**Protein content of brown bear (Ursus arctos) blood platelets (rows 1–483 of 967)**

Platelets were isolated from the blood of free-ranging brown bears sampled across seasonal states, including hibernation, and their proteins were measured by mass spectrometry. Hibernating bears spend months immobile yet do not develop venous thrombosis, so their platelets are of interest as a model of natural antithrombotic adaptation. Samples from different seasonal states are combined here to describe what bear platelets contain overall.

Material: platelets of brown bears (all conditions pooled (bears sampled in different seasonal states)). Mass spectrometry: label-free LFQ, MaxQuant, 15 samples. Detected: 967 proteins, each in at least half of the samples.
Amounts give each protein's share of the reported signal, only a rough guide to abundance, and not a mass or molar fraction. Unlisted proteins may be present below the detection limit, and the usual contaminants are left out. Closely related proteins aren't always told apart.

id	name	share (%)	found in
ACTG	actin, cytoplasmic 2	16	15/15
FLN	filamin-A isoform X2	8.8	15/15
TLN	talin-1 isoform X2	8.2	15/15
FG	fibrinogen alpha chain	7.6	15/15
LOC11327120	myosin-9	5.8	15/15
VC	vinculin isoform X1	3.1	15/15
A0A3Q7X0Q1	tropomyosin alpha-4 chain isoform X2	2.3	15/15
A0A3Q7VQZ7	14-3-3 protein zeta/delta	1.8	15/15
GS	gelsolin isoform X3	1.7	15/15
LOC11325765	Tubulin alpha chain	1.7	15/15
LOC11324836	Thymosin beta	1.4	15/15
ACTN	alpha-actinin-1 isoform X5	1.3	15/15
RAP1	ras-related protein Rap-1b	0.9	15/15
CAVIN	caveolae-associated protein 2	0.87	15/15
AVI	advillin isoform X2	0.87	13/15
ENO	alpha-enolase	0.77	15/15
FERMT	fermitin family homolog 3	0.75	15/15
VW	von Willebrand factor	0.75	15/15
LOC11325043	Tubulin alpha chain	0.73	15/15
ITGA2	integrin alpha-IIb	0.7	15/15
CFL	cofilin-1	0.68	15/15
LOC11324841	Tubulin beta chain	0.64	15/15
A0A3Q7VZB5	Transgelin	0.61	15/15
F13A	coagulation factor XIII A chain	0.6	15/15
TUBB	Tubulin beta chain	0.52	15/15
LOC11326211	Glyceraldehyde-3-phosphate dehydrogenase	0.48	15/15
PLE	pleckstrin isoform X2	0.45	15/15
ITGB	Integrin beta	0.45	15/15
LOC11325324	myosin regulatory light polypeptide 9 isoform X1	0.39	15/15
A0A3Q7UTS8	ras suppressor protein 1	0.38	15/15
A0A3Q7ULS5	tropomyosin alpha-3 chain isoform X1	0.37	15/15
ALDO	Fructose-bisphosphate aldolase	0.35	15/15
PDLIM	PDZ and LIM domain protein 1	0.35	15/15
PN	Purine nucleoside phosphorylase	0.3	15/15
CXCL	C-X-C motif chemokine	0.29	14/15
LOC11325019	heat shock 70 kDa protein 1	0.29	15/15
IL	integrin-linked protein kinase	0.25	15/15
PARV	beta-parvin isoform X1	0.25	15/15
A0A3Q7VCJ4	14-3-3 protein eta	0.25	15/15
A0A3Q7XTE1	WD repeat-containing protein 1	0.25	15/15
HSPA	endoplasmic reticulum chaperone BiP	0.25	15/15
A0A3Q7WGI5	costars family protein ABRACL isoform X1	0.2	15/15
LIMS	LIM and senescent cell antigen-like-containing domain protein	0.19	15/15
HSP90B	endoplasmin	0.18	15/15
PKL	Pyruvate kinase	0.18	15/15
CAL	Calreticulin	0.18	15/15
LOC11326033	Thioredoxin	0.17	15/15
EHD	EH domain-containing protein 1	0.16	15/15
LOC11326512	L-lactate dehydrogenase	0.16	15/15
TREML	trem-like transcript 1 protein	0.16	15/15
CSRP	cysteine and glycine-rich protein 1	0.16	15/15
GP1B	platelet glycoprotein Ib alpha chain	0.16	15/15
CALD	caldesmon isoform X1	0.16	15/15
RAB2	ras-related protein Rab-11A	0.15	15/15
PG	6-phosphogluconate dehydrogenase, decarboxylating	0.15	15/15
TUB	Tubulin beta chain	0.15	15/15
MS	moesin	0.14	15/15
ACTR	actin-related protein 3	0.14	15/15
CD	Tetraspanin	0.14	15/15
A0A3Q7V5A7	flavin reductase (NADPH)	0.13	15/15
A0A3Q7X0L4	phosphatidylethanolamine-binding protein 1	0.12	15/15
P4H	Protein disulfide-isomerase	0.12	15/15
CLIC	Chloride intracellular channel protein	0.12	15/15
GP	platelet glycoprotein V	0.12	15/15
LASP	LIM and SH3 domain protein 1 isoform X1	0.11	15/15
PGK	Phosphoglycerate kinase	0.11	15/15
ZY	zyxin isoform X2	0.11	15/15
TIMP	metalloproteinase inhibitor 1	0.11	15/15
CLT	Clathrin heavy chain	0.11	15/15
ATP5F1	ATP synthase subunit alpha	0.11	15/15
TWF	twinfilin-2	0.11	15/15
ITGA	integrin alpha-6 isoform X2	0.11	15/15
HSP90AB	heat shock protein HSP 90-beta	0.11	15/15
CAP	Adenylyl cyclase-associated protein	0.1	15/15
LOC11324629	cell division control protein 42 homolog isoform X1	0.099	15/15
PDE5	Phosphodiesterase	0.098	15/15
FHL	four and a half LIM domains protein 1 isoform X3	0.095	15/15
VAS	vasodilator-stimulated phosphoprotein isoform X1	0.093	15/15
PF4V	platelet factor 4 variant	0.093	12/15
A0A3Q7XJ50	tropomyosin alpha-1 chain isoform X20	0.092	15/15
A0A3Q7VE55	14-3-3 protein beta/alpha	0.092	15/15
CORO1	Coronin	0.092	15/15
RAB27	ras-related protein Rab-27B	0.091	15/15
SOD	Superoxide dismutase	0.09	15/15
PDIA	Protein disulfide-isomerase A4	0.09	15/15
LTA4	Leukotriene A(4) hydrolase	0.089	15/15
LOC11324401	glutathione S-transferase P isoform X1	0.086	15/15
BIN	bridging integrator 2 isoform X1	0.086	15/15
ATP2A	Calcium-transporting ATPase	0.084	15/15
HSP90AA	heat shock protein HSP 90-alpha	0.083	15/15
CAN	calnexin	0.082	15/15
PRTFDC	Hypoxanthine phosphoribosyltransferase	0.08	15/15
MMRN	multimerin-1	0.079	15/15
NME	Nucleoside diphosphate kinase	0.079	15/15
A0A3Q7VEI5	ubiquitin-conjugating enzyme E2 variant 1 isoform X1	0.079	15/15
TNNC	Calmodulin	0.077	15/15
A0A3Q7USI0	stress-induced-phosphoprotein 1	0.076	15/15
PGAM	Phosphoglycerate mutase	0.075	15/15
CK	creatine kinase B-type	0.074	15/15
A0A3Q7Y0Q2	14-3-3 protein epsilon	0.072	15/15
EIF5A	Eukaryotic translation initiation factor 5A	0.072	15/15
EFHD	EF-hand domain-containing protein D2	0.07	15/15
PRDX	Peroxiredoxin	0.069	14/15
GDI	Rab GDP dissociation inhibitor	0.068	15/15
FN	fibronectin isoform X3	0.067	15/15
LGALS	Galectin	0.065	15/15
ATOX	copper transport protein ATOX1	0.065	14/15
CNN	Calponin	0.064	15/15
RAB7	ras-related protein Rab-7a	0.063	15/15
A0A3Q7VAB9	protein unc-13 homolog D isoform X1	0.062	15/15
CAPZA	F-actin-capping protein subunit alpha	0.057	15/15
TMOD	tropomodulin-3	0.057	15/15
DDX4	Coronin	0.057	15/15
HSPD	60 kDa heat shock protein, mitochondrial	0.057	15/15
ARHGAP	rho GTPase-activating protein 1	0.056	15/15
RASA	ras GTPase-activating protein 3 isoform X3	0.055	15/15
SEPT	septin-7 isoform X1	0.055	15/15
MDH	Malate dehydrogenase	0.055	15/15
EML	echinoderm microtubule-associated protein-like 2	0.055	15/15
GMF	Glia maturation factor	0.053	15/15
TBXAS	thromboxane-A synthase isoform X1	0.052	15/15
PPI	Peptidyl-prolyl cis-trans isomerase	0.052	15/15
TUBA	Tubulin alpha chain	0.052	15/15
GPD	Glycerol-3-phosphate dehydrogenase	0.052	15/15
PRXL2	redox-regulatory protein FAM213A isoform X4	0.05	15/15
TUBB2	Tubulin beta chain	0.049	15/15
TPI	Triosephosphate isomerase	0.048	15/15
CA	Catalase	0.048	15/15
AHC	Adenosylhomocysteinase	0.045	12/15
LOC11324630	C-1-tetrahydrofolate synthase, cytoplasmic-like	0.044	15/15
A0A3Q7WB02	calcium-binding protein 39	0.042	15/15
LAP	cytosol aminopeptidase	0.042	15/15
TK	transketolase	0.042	15/15
A0A3Q7XBP0	14-3-3 protein gamma	0.042	15/15
LOC11325395	serotransferrin-like	0.042	15/15
RNPE	aminopeptidase B	0.042	15/15
PPP2R1	serine/threonine-protein phosphatase 2A 65 kDa regulatory subunit A alpha isoform isoform X5	0.042	15/15
PTGS	prostaglandin G/H synthase 1	0.042	15/15
A0A3Q7XJ38	tropomyosin alpha-1 chain isoform X6	0.042	15/15
STX	syntaxin-7	0.039	15/15
A0A3Q7XM29	protein/nucleic acid deglycase DJ-1 isoform X1	0.037	15/15
CAND	cullin-associated NEDD8-dissociated protein 1	0.036	15/15
ACO	Aconitate hydratase, mitochondrial	0.036	15/15
ANXA	Annexin	0.036	15/15
ECPA	proteasome adapter and scaffold protein ECM29 isoform X1	0.035	14/15
LOC11324169	NADH-cytochrome b5 reductase	0.035	15/15
DBN	drebrin-like protein isoform X1	0.035	15/15
CAPZ	F-actin-capping protein subunit beta	0.035	15/15
LDH	L-lactate dehydrogenase	0.035	15/15
ALOX1	arachidonate 12-lipoxygenase, 12S-type	0.034	15/15
ANGPTL	angiopoietin-related protein 4	0.034	15/15
FHOD	FH1/FH2 domain-containing protein 1	0.033	15/15
CCT	T-complex protein 1 subunit theta isoform X2	0.032	15/15
CN	2,3-cyclic-nucleotide 3-phosphodiesterase	0.032	15/15
A0A3Q7Y283	14-3-3 protein theta	0.032	15/15
LOC11326731	alpha-1-antitrypsin-like	0.032	15/15
APOA	apolipoprotein A-I	0.032	15/15
SEL	P-selectin isoform X1	0.031	15/15
LOC11324884	ubiquitin-like modifier-activating enzyme 1	0.031	15/15
ARPC	Arp2/3 complex 34 kDa subunit	0.031	15/15
ARPC1	Actin-related protein 2/3 complex subunit	0.031	15/15
RAC	ras-related C3 botulinum toxin substrate 1	0.03	15/15
MYL	myosin light chain kinase, smooth muscle isoform X2	0.03	15/15
SNAP2	Synaptosomal-associated protein	0.03	15/15
TCP	T-complex protein 1 subunit alpha	0.03	15/15
NAP1L	nucleosome assembly protein 1-like 4 isoform X2	0.029	15/15
ROCK	Rho-associated protein kinase	0.029	15/15
A0A3Q7VLB5	crk-like protein	0.029	15/15
SLC2A	solute carrier family 2, facilitated glucose transporter member 3	0.029	15/15
STIM	stromal interaction molecule 1 isoform X2	0.029	15/15
SLC25A	ADP/ATP translocase 3	0.028	14/15
ANXA1	Annexin	0.028	15/15
PLCG	1-phosphatidylinositol 4,5-bisphosphate phosphodiesterase gamma	0.028	15/15
MPIG6	megakaryocyte and platelet inhibitory receptor G6b isoform X2	0.028	14/15
RASGRP	RAS guanyl-releasing protein 2 isoform X2	0.028	14/15
ARHGDI	rho GDP-dissociation inhibitor 1	0.028	15/15
NAP	alpha-soluble NSF attachment protein	0.028	15/15
DS	microtubule-actin cross-linking factor 1 isoform X2	0.028	15/15
ECM	extracellular matrix protein 1	0.027	15/15
PRKC	Protein kinase C	0.027	15/15
HK	hexokinase-1	0.027	15/15
PTPR	receptor-type tyrosine-protein phosphatase eta	0.027	15/15
UBE2	ubiquitin-conjugating enzyme E2 N	0.027	15/15
DNM1	dynamin-1-like protein isoform X2	0.027	15/15
ARF	ADP-ribosylation factor 4	0.027	15/15
SERPINB	leukocyte elastase inhibitor	0.026	15/15
STXBP	syntaxin-binding protein 2	0.026	15/15
IL1	Interleukin-18	0.026	15/15
LOC11325443	guanylate-binding protein 1-like	0.026	15/15
LOC11325078	cytochrome b reductase 1	0.026	15/15
PYG	Alpha-1,4 glucan phosphorylase	0.025	15/15
HCLS	hematopoietic lineage cell-specific protein	0.025	15/15
ALDH	aldehyde dehydrogenase, mitochondrial	0.025	14/15
STX1	syntaxin-11 isoform X2	0.025	15/15
INF	inverted formin-2 isoform X4	0.025	15/15
SR	Tyrosine-protein kinase	0.025	14/15
F	coagulation factor V	0.024	15/15
A0A3Q7TK34	coagulation factor XIII B chain	0.024	14/15
FAS	fatty acid synthase	0.024	15/15
DYNC1H	cytoplasmic dynein 1 heavy chain 1 isoform X2	0.024	15/15
XPNPEP	xaa-Pro aminopeptidase 1 isoform X1	0.024	15/15
LOC11324951	Peroxiredoxin	0.024	15/15
HADH	trifunctional enzyme subunit alpha, mitochondrial	0.024	15/15
GNB	guanine nucleotide-binding protein G(I)/G(S)/G(T) subunit beta-1	0.023	15/15
IQGAP	ras GTPase-activating-like protein IQGAP1	0.023	15/15
SLC9A3R	Na(+)/H(+) exchange regulatory cofactor NHE-RF	0.023	15/15
NID	nidogen-1	0.023	15/15
SERPINE	glia-derived nexin	0.023	15/15
APLP	amyloid-beta A4 protein isoform X6	0.023	15/15
SYTL	synaptotagmin-like protein 4 isoform X2	0.023	15/15
KPNB	importin subunit beta-1	0.022	15/15
MYO1	unconventional myosin-Ic isoform X1	0.022	14/15
RPS27	ubiquitin-60S ribosomal protein L40	0.022	14/15
CCT6	T-complex protein 1 subunit zeta	0.021	15/15
FBLN	fibulin-2 isoform X4	0.021	15/15
HPS	heparanase isoform X1	0.021	15/15
SAR	serine--tRNA ligase, cytoplasmic	0.021	14/15
MAPRE	microtubule-associated protein RP/EB family member 1	0.021	15/15
A0A3Q7XWW6	cytoskeleton-associated protein 5	0.021	15/15
TE	testin	0.021	15/15
HSD17B	peroxisomal multifunctional enzyme type 2	0.021	15/15
RPN	Dolichyl-diphosphooligosaccharide--protein glycosyltransferase subunit 1	0.021	15/15
SND	Staphylococcal nuclease domain-containing protein	0.021	15/15
A0A3Q7VK61	hypoxia up-regulated protein 1 isoform X2	0.021	15/15
GPX	Glutathione peroxidase	0.02	14/15
PH	Prohibitin	0.02	15/15
EEF1	elongation factor 1-gamma	0.02	14/15
HNRNP	heterogeneous nuclear ribonucleoprotein K isoform X4	0.02	15/15
SNC	Alpha-synuclein	0.02	13/15
A0A3Q7VAG2	growth factor receptor-bound protein 2	0.02	15/15
PSME	proteasome activator complex subunit 1	0.02	15/15
BCAP3	B-cell receptor-associated protein	0.019	14/15
ARHGAP1	rho GTPase-activating protein 18 isoform X1	0.019	15/15
PTPN1	tyrosine-protein phosphatase non-receptor type 12 isoform X5	0.019	15/15
A0A3Q7WD66	uncharacterized protein LOC113267225 isoform X2	0.019	11/15
NT5C3	5-nucleotidase	0.019	15/15
LY	Tyrosine-protein kinase	0.019	15/15
CD4	leukocyte surface antigen CD47 isoform X6	0.019	15/15
NCK	Cytoplasmic protein	0.019	15/15
LOC11324793	cystatin-C-like	0.018	10/15
A0A3Q7XK27	docking protein 2 isoform X3	0.018	15/15
GNAO	guanine nucleotide-binding protein G(I) subunit alpha-2	0.018	14/15
A0A3Q7XEQ4	neudesin	0.018	15/15
CASP	caspase-3 isoform X2	0.018	15/15
RTN	Reticulon	0.018	15/15
STK2	serine/threonine-protein kinase 24 isoform X2	0.018	15/15
GNA	guanine nucleotide-binding protein G(Q) subunit alpha	0.018	15/15
RHO	transforming protein RhoA	0.017	15/15
AP1B	AP complex subunit beta	0.017	14/15
RAB8	ras-related protein Rab-8A	0.017	15/15
ATI	bifunctional purine biosynthesis protein PURH	0.017	15/15
A0A3Q7XVE8	ribosyldihydronicotinamide dehydrogenase [quinone]	0.017	15/15
ES	S-formylglutathione hydrolase	0.017	15/15
LOC11324632	Spectrin beta chain	0.017	15/15
TGFB1I	transforming growth factor beta-1-induced transcript 1 protein isoform X1	0.017	14/15
DNM	dynamin-2 isoform X7	0.017	15/15
LTBP	latent-transforming growth factor beta-binding protein 1 isoform X2	0.017	15/15
IMM	MICOS complex subunit MIC60	0.016	15/15
ALDH9A	4-trimethylaminobutyraldehyde dehydrogenase	0.016	14/15
ACL	ATP-citrate synthase	0.016	15/15
SH3GLB	endophilin-B2 isoform X4	0.016	15/15
PL	Plasminogen	0.016	15/15
GANA	neutral alpha-glucosidase AB isoform X2	0.016	14/15
ARHGAP4	rho GTPase-activating protein 45 isoform X2	0.016	14/15
LOC11327068	Tyrosine-protein phosphatase non-receptor type	0.016	15/15
DCTN	dynactin subunit 1 isoform X6	0.016	15/15
CYFIP	Cytoplasmic FMR1-interacting protein	0.016	14/15
CAPN	calpain-1 catalytic subunit	0.015	14/15
A0A3Q7XVY6	myotrophin	0.015	15/15
MOV1	cas scaffolding protein family member 4 isoform X1	0.015	15/15
GUCY1A	guanylate cyclase soluble subunit alpha-1	0.015	15/15
CAMK	calcium/calmodulin-dependent protein kinase type 1 isoform X2	0.015	15/15
CLASP	CLIP-associating protein 1 isoform X4	0.015	14/15
INPP5	phosphatidylinositol 3,4,5-trisphosphate 5-phosphatase 1 isoform X2	0.015	14/15
SNX	Sorting nexin	0.014	15/15
A0A3Q7UD51	pleckstrin homology domain-containing family O member 2	0.014	15/15
ACAA	3-ketoacyl-CoA thiolase, mitochondrial	0.014	15/15
FLI	protein flightless-1 homolog isoform X1	0.014	15/15
LOC11326564	Nucleoside diphosphate kinase	0.014	13/15
SERPINH	serpin H1	0.014	9/15
GOT	Aspartate aminotransferase	0.014	15/15
SLC44A	choline transporter-like protein 1 isoform X3	0.013	14/15
IPO	importin-5	0.013	13/15
RCN	reticulocalbin-1	0.013	15/15
RUFY	RUN and FYVE domain-containing protein 1 isoform X3	0.013	14/15
A0A3Q7W5B0	neurobeachin-like protein 2	0.013	15/15
REEP	Receptor expression-enhancing protein	0.013	13/15
KIF5	Kinesin-like protein	0.013	15/15
SPTAN	spectrin alpha chain, non-erythrocytic 1 isoform X2	0.013	15/15
EEF1B	elongation factor 1-beta	0.013	15/15
IDH	Isocitrate dehydrogenase	0.013	15/15
PFK	ATP-dependent 6-phosphofructokinase	0.013	13/15
GABARAPL	gamma-aminobutyric acid receptor-associated protein-like 2	0.013	15/15
A0A3Q7UKB9	smoothelin isoform X4	0.013	14/15
NPEPP	Aminopeptidase	0.012	15/15
ENDOD	endonuclease domain-containing 1 protein	0.012	15/15
A0A3Q7V937	neurobeachin	0.012	15/15
XD	xanthine dehydrogenase/oxidase	0.012	15/15
AHS	alpha-2-HS-glycoprotein isoform X1	0.012	14/15
ACTR1	alpha-centractin	0.012	14/15
LOC11325244	Haptoglobin	0.012	11/15
CPT1	carnitine O-palmitoyltransferase 1, liver isoform isoform X2	0.012	8/15
UBE2L	ubiquitin-conjugating enzyme E2 L3	0.012	14/15
CST	cystatin-B	0.012	13/15
FYB	FYN-binding protein 1 isoform X1	0.012	15/15
F11	junctional adhesion molecule A	0.012	11/15
A0A3Q7Y0P3	glyoxalase domain-containing protein 4	0.012	15/15
PCBP	poly(RC)-binding protein 1	0.012	15/15
FHI	Bis(5-adenosyl)-triphosphatase	0.012	15/15
DIAPH	protein diaphanous homolog 1 isoform X2	0.012	14/15
ESA	endothelial cell-selective adhesion molecule	0.012	14/15
TGFB	Transforming growth factor beta	0.012	15/15
RAB1	ras-related protein Rab-14	0.012	15/15
ATP6V1B	Vacuolar proton pump subunit B	0.011	14/15
ARRB	beta-arrestin-1 isoform X3	0.011	14/15
A0A3Q7U6N7	SH3 domain-binding glutamic acid-rich-like protein	0.011	14/15
HSPE	10 kDa heat shock protein, mitochondrial isoform X4	0.011	14/15
EPHB	Tyrosine-protein kinase	0.011	15/15
A0A3Q7VA63	matrix-remodeling-associated protein 7 isoform X3	0.011	15/15
TJP	tight junction protein ZO-2 isoform X2	0.011	15/15
ASN	asparagine synthetase [glutamine-hydrolyzing]	0.011	14/15
COP	Coatomer subunit alpha	0.011	15/15
SKAP	src kinase-associated phosphoprotein 2 isoform X1	0.011	15/15
PRKAC	cAMP-dependent protein kinase catalytic subunit beta isoform X1	0.011	13/15
LRRC5	leucine-rich repeat-containing protein 59	0.011	13/15
A0A3Q7WQ57	heat shock 70 kDa protein 4	0.011	14/15
DHRS	dehydrogenase/reductase SDR family member 7	0.011	14/15
SLMA	sarcolemmal membrane-associated protein isoform X15	0.011	15/15
TPP	tripeptidyl-peptidase 2 isoform X1	0.011	15/15
A0A3Q7VAS7	CB1 cannabinoid receptor-interacting protein 1	0.011	13/15
A0A3Q7VGE5	serglycin	0.011	12/15
LOC11324614	high affinity immunoglobulin gamma Fc receptor I-like	0.011	14/15
FCER1	high affinity immunoglobulin epsilon receptor subunit gamma	0.01	12/15
UMP	uridine 5-monophosphate synthase	0.01	13/15
ASAP	arf-GAP with SH3 domain, ANK repeat and PH domain-containing protein 1 isoform X1	0.01	15/15
ICAM	intercellular adhesion molecule 2 isoform X4	0.01	14/15
A0A3Q7WFC3	CAP-Gly domain-containing linker protein 2 isoform X3	0.01	15/15
MRVI	protein MRVI1 isoform X2	0.01	15/15
SYNCRI	heterogeneous nuclear ribonucleoprotein Q isoform X2	0.01	15/15
GMP	GMP reductase	0.01	15/15
VAP	vesicle-associated membrane protein-associated protein A isoform X2	0.01	14/15
WASF	Wiskott-Aldrich syndrome protein family member	0.01	15/15
APC	Pentaxin	0.01	14/15
TACC	transforming acidic coiled-coil-containing protein 1 isoform X4	0.01	14/15
VAMP	vesicle-associated membrane protein 8 isoform X2	0.01	14/15
BCAP2	B-cell receptor-associated protein	0.0099	14/15
A0A3Q7XHD3	endoplasmic reticulum resident protein 44	0.0099	14/15
CMTM	CKLF-like MARVEL transmembrane domain-containing protein 5	0.0098	12/15
ST1	hsc70-interacting protein isoform X1	0.0098	15/15
PPP1R12	Protein phosphatase 1 regulatory subunit	0.0096	14/15
RAL	ras-related protein Ral-B	0.0096	14/15
DOCK1	dedicator of cytokinesis protein 10 isoform X2	0.0096	15/15
PRN	Major prion protein	0.0095	13/15
A0A3Q7V425	prostaglandin E synthase 3	0.0094	14/15
SERPINC	antithrombin-III isoform X1	0.0093	15/15
COPB	Coatomer subunit beta	0.0091	14/15
SVI	supervillin isoform X1	0.0091	14/15
CMPK	UMP-CMP kinase isoform X2	0.009	15/15
EIF4G	eukaryotic translation initiation factor 4 gamma 1 isoform X3	0.009	14/15
A0A3Q7UVH4	tubulin-folding cofactor B isoform X1	0.0089	14/15
SH3BGRL	SH3 domain-binding glutamic acid-rich-like protein	0.0089	13/15
ANKRD1	vesicle-associated membrane protein 5 isoform X4	0.0089	13/15
B2	Beta-2-microglobulin	0.0089	14/15
HSD17B1	3-hydroxyacyl-CoA dehydrogenase type-2	0.0089	14/15
USO	general vesicular transport factor p115	0.0088	14/15
MTSS	metastasis suppressor protein 1 isoform X11	0.0087	13/15
NRBP	nuclear receptor-binding protein isoform X1	0.0087	14/15
PPP3R	calcineurin subunit B type 1	0.0086	15/15
SH3KBP	SH3 domain-containing kinase-binding protein 1 isoform X3	0.0086	15/15
LAMP	lysosome-associated membrane glycoprotein 1	0.0086	14/15
VPS3	Vacuolar protein sorting-associated protein 35	0.0084	15/15
PCMT	Protein-L-isoaspartate O-methyltransferase	0.0084	15/15
AKR1A	alcohol dehydrogenase	0.0083	15/15
LOC11325684	cytochrome b-c1 complex subunit 1, mitochondrial isoform X2	0.0083	14/15
MLE	malectin isoform X1	0.0082	14/15
LMAN	protein ERGIC-53	0.0082	13/15
A0A3Q7VA78	(E3-independent) E2 ubiquitin-conjugating enzyme	0.0081	15/15
NRP	Neuropilin	0.0081	14/15
VDAC	voltage-dependent anion-selective channel protein 3	0.0081	13/15
TOM1L	TOM1-like protein 2 isoform X3	0.008	14/15
ENPP	bis(5-adenosyl)-triphosphatase ENPP4	0.008	13/15
AMPD	AMP deaminase	0.008	15/15
PSMD1	26S proteasome non-ATPase regulatory subunit 11 isoform X1	0.008	13/15
RA	GTP-binding nuclear protein Ran	0.0079	15/15
PRKAR1	cAMP-dependent protein kinase type I-alpha regulatory subunit	0.0079	14/15
DAR	aspartate--tRNA ligase, cytoplasmic	0.0079	15/15
HP	hemopexin	0.0077	12/15
PLA2G4	Phospholipase A2	0.0077	12/15
CLINT	clathrin interactor 1 isoform X2	0.0077	14/15
PRKAR2	cAMP-dependent protein kinase type II-beta regulatory subunit isoform X1	0.0077	13/15
INPP4	type II inositol 3,4-bisphosphate 4-phosphatase isoform X3	0.0076	15/15
SQO	sulfide:quinone oxidoreductase, mitochondrial	0.0075	14/15
LOC11324764	plectin-like isoform X4	0.0075	15/15
DPP	Dipeptidyl peptidase 3	0.0074	13/15
RGS1	regulator of G-protein signaling 18	0.0073	13/15
LOC11324253	Tubulin alpha chain	0.0073	14/15
NAN	sialic acid synthase	0.0073	15/15
SY	Tyrosine-protein kinase	0.0072	13/15
LOC11325243	kalirin-like isoform X2	0.0071	15/15
MAP2K	dual specificity mitogen-activated protein kinase kinase 3	0.0071	14/15
A0A3Q7VRP3	programmed cell death protein 10	0.0071	15/15
LOC11324534	protein S100-A12-like	0.007	11/15
CAPNS	calpain small subunit 1	0.007	15/15
LOC11326861	Elongation factor 1-alpha	0.007	15/15
YAR	Tyrosine--tRNA ligase	0.007	14/15
NS	Vesicle-fusing ATPase	0.007	14/15
A0A3Q7W0N2	lymphocyte cytosolic protein 2	0.0069	15/15
PAFAH1B	Platelet-activating factor acetylhydrolase IB subunit alpha	0.0069	14/15
RAP1GDS	rap1 GTPase-GDP dissociation stimulator 1 isoform X2	0.0069	15/15
PPP1C	Serine/threonine-protein phosphatase	0.0068	13/15
FAM49	protein FAM49B isoform X2	0.0068	15/15
RAB3	ras-related protein Rab-32	0.0068	12/15
LOC11326894	C-C motif chemokine 15-like isoform X4	0.0068	13/15
ATP6V1	V-type proton ATPase catalytic subunit A	0.0068	14/15
OGD	2-oxoglutarate dehydrogenase, mitochondrial	0.0068	14/15
EPR	bifunctional glutamate/proline--tRNA ligase	0.0068	15/15
RELC	RAB11-binding protein RELCH isoform X2	0.0068	14/15
CD8	SLAM family member 5	0.0068	15/15
LOC11325218	cytochrome c oxidase subunit 4 isoform 1, mitochondrial	0.0067	14/15
BS	basigin	0.0067	13/15
ANO	Anoctamin	0.0066	13/15
A0A3Q7U347	striatin isoform X2	0.0065	14/15
VPS4	vacuolar protein sorting-associated protein 4B	0.0065	14/15
TOM	target of Myb protein 1 isoform X3	0.0065	15/15
STMN	Stathmin	0.0064	15/15
EPS1	epidermal growth factor receptor substrate 15 isoform X1	0.0064	15/15
USP	Ubiquitin carboxyl-terminal hydrolase	0.0063	15/15
GLRX	glutaredoxin-3 isoform X2	0.0063	14/15
FKBP1	Peptidylprolyl isomerase	0.0063	12/15
CHCHD	MICOS complex subunit	0.0063	14/15
KIF2	Kinesin-like protein	0.0063	14/15
LOC11324495	calcium-binding mitochondrial carrier protein SCaMC-1 isoform X1	0.0063	12/15
A0A3Q7W1Z1	lipopolysaccharide-responsive and beige-like anchor protein isoform X4	0.0062	14/15
ETF	Electron transfer flavoprotein subunit alpha	0.0062	13/15
GAR	glycine--tRNA ligase	0.0062	15/15
A0A3Q7WES4	major vault protein	0.0061	14/15
AP1M	AP-1 complex subunit mu-1 isoform X1	0.0061	13/15
SFXN	sideroflexin-1 isoform X3	0.0061	14/15
PA2G	proliferation-associated protein 2G4	0.0061	15/15
A0A3Q7WTN9	nmrA-like family domain-containing protein 1 isoform X1	0.0061	11/15
MUSTN	musculoskeletal embryonic nuclear protein 1	0.0061	12/15
LOC11326009	Guanine nucleotide-binding protein subunit gamma	0.0061	10/15
IAR	isoleucine--tRNA ligase, cytoplasmic	0.006	15/15
ERBI	erbin isoform X6	0.006	13/15
A0A3Q7XUQ4	docking protein 3	0.006	14/15
ABHD16	protein ABHD16A isoform X1	0.006	14/15
LOC11325238	Dipeptidase	0.006	13/15
AP2B	AP complex subunit beta	0.006	14/15
METTL7	methyltransferase-like protein 7A	0.0059	13/15
TAOK	serine/threonine-protein kinase TAO3	0.0058	13/15
HAR	histidine--tRNA ligase, cytoplasmic	0.0058	14/15
VAV	proto-oncogene vav	0.0058	15/15
WA	wiskott-Aldrich syndrome protein	0.0057	14/15
ALDH6A	methylmalonate-semialdehyde dehydrogenase [acylating], mitochondrial	0.0057	14/15
AP2A	AP-2 complex subunit alpha	0.0057	13/15
ECHS	enoyl-CoA hydratase, mitochondrial	0.0057	13/15
SEPT1	septin-11 isoform X3	0.0057	15/15
MOB1	MOB kinase activator 1B	0.0056	14/15
ERO1	ERO1-like protein alpha isoform X2	0.0056	14/15
MINK	TRAF2 and NCK-interacting protein kinase isoform X1	0.0056	14/15
SL	STE20-like serine/threonine-protein kinase isoform X2	0.0056	14/15
GAT	glycine amidinotransferase, mitochondrial	0.0056	12/15
A0A3Q7Y0N9	nucleoredoxin	0.0056	14/15
ACSS	Acetyl-coenzyme A synthetase	0.0055	12/15
PSMC	26S proteasome regulatory subunit 6A isoform X1	0.0055	15/15
RAP1GA	rap1 GTPase-activating protein 2 isoform X2	0.0055	13/15
ACADV	very long-chain specific acyl-CoA dehydrogenase, mitochondrial	0.0054	14/15
TSG10	tumor susceptibility gene 101 protein	0.0054	14/15
COPG	Coatomer subunit gamma	0.0054	13/15
A0A3Q7UKZ4	small glutamine-rich tetratricopeptide repeat-containing protein alpha	0.0054	14/15
SNX2	sorting nexin-27 isoform X4	0.0054	15/15
CS	Tyrosine-protein kinase	0.0054	12/15
BAG	BAG family molecular chaperone regulator 3 isoform X2	0.0053	15/15
PTK2	protein-tyrosine kinase 2-beta isoform X3	0.0053	15/15
SLC14A	Urea transporter	0.0053	13/15
A0A3Q7VAA3	translationally-controlled tumor protein isoform X1	0.0053	13/15
A0A3Q7XHA1	cytospin-B isoform X4	0.0053	13/15
LCP	plastin-2	0.0053	15/15
CTS	cathepsin D	0.0052	12/15
TUF	Elongation factor Tu	0.0052	13/15
CD6	Tetraspanin	0.0052	11/15
TMEM10	transmembrane protein 109	0.0052	13/15
ABI	abl interactor 2 isoform X3	0.0051	14/15

The most abundant proteins are cytoskeletal and adhesion components typical of platelets, including actin, filamin-A, talin-1, myosin-9, vinculin and integrin alpha-IIb, which together support platelet shape change and clot retraction. Alpha-granule cargo such as fibrinogen, von Willebrand factor and CXC chemokines also ranks high, although some fibrinogen may come from plasma carried over during isolation; coagulation factor XIII A chain, held in the platelet cytoplasm, is also abundant. Values are each protein's share of total measured intensity, not absolute amounts. Several identifications are named from predicted bear gene models, so some protein names carry isoform labels or placeholder identifiers.